== Macaca mulatta TMOD2, Tropomodulin 2 ==

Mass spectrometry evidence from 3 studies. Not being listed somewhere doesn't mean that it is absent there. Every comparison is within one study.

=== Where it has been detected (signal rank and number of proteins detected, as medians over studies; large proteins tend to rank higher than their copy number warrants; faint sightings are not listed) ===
• supramarginal gyrus | #490 of 6200 (1 study)
• superior temporal gyrus | #490 of 6000 (1 study)
• frontal pole | #540 of 6000 (1 study)
• hypothalamus | #560 of 6100 (1 study)
• hippocampus | #780 of 5800 (1 study)
• entorhinal cortex | #460 of 1300 (1 study)
• dorsolateral prefrontal cortex | #460 of 1100 (1 study)
• primary visual cortex | #730 of 1200 (1 study)
• skin of back | #2100 of 5300 (1 study)
• fallopian tube | #2700 of 6400 (1 study)
• carotid artery | #2500 of 4500 (1 study)
• adrenal gland | #3300 of 7100 (1 study)
• uterus | #3000 of 4800 (1 study)
• thymus | #3700 of 6800 (1 study)
• pituitary gland | #3800 of 7200 (1 study)
• stomach | #4100 of 6600 (1 study)
• lung | #4100 of 6200 (1 study)

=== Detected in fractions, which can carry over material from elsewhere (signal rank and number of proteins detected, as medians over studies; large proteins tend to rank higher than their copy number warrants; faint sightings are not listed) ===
• prefrontal cortex, heat-stable fraction | #98 of 1200 (1 study)